SHexCer 25:2

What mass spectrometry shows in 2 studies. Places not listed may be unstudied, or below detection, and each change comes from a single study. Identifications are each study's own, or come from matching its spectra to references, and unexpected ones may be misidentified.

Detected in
epididymal adipose tissue (Mus musculus): 1 study
cerebral cortex (Mus musculus): 1 study
liver (Mus musculus): 1 study

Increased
cerebral cortex of male C57BL/6J mice | aged (112 weeks) vs young (8 weeks) | 6.4-fold (n=5)